Title: S-phase kinase-associated protein 1 (E5RI56) in Homo sapiens

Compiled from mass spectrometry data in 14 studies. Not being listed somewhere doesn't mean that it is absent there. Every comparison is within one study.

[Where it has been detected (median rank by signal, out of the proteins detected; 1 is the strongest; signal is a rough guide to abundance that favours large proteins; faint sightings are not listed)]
BEAS-2B cells: rank 390 of 2600 (1 study)
A375R cells: rank 580 of 5600 (1 study)
HMC3 cells: rank 840 of 8200 (1 study)
breast: rank 940 of 7300 (1 study)
pancreatic islets: rank 920 of 4700 (1 study)
IMR-90 cells: rank 1200 of 7500 (1 study)
PSN1 cells: rank 1500 of 8900 (1 study)
gingival fibroblasts (Homo sapiens with Human alphaherpesvirus 1): rank 1200 of 5200 (1 study)
dorsolateral prefrontal cortex: rank 960 of 2800 (1 study)
SW1463 cells: rank 1800 of 8600 (1 study)
thoracic aorta: rank 2700 of 6800 (1 study)
MRC-5 cells: rank 2300 of 3500 (1 study)

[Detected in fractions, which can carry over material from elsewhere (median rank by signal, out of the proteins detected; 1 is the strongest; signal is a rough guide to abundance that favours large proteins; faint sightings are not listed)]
HEK293F cells, nucleus: rank 860 of 5100 (1 study)
IMR-90 cells, soluble fraction: rank 1200 of 7100 (1 study)
HEK293F cells, cytoplasm: rank 1600 of 5700 (1 study)

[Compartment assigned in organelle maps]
cytosol: iNeurons

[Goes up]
human HT-1080 fibrosarcoma cells; elesclomol with CuCl2 vs vehicle (DMSO): 1.4-fold (n=3)

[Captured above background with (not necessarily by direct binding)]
pull-downs from the nuclear fraction of DSP-crosslinked human HEK293-F cells; anti-CCT3 IP vs mock IgG IP, nuclear fraction: quantified only in nucleus CCT3 (n=4)

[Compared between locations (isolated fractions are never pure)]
Homo sapiens HEK293F cells; nuclear fraction vs cytoplasmic fraction: 2.5-fold higher (n=4)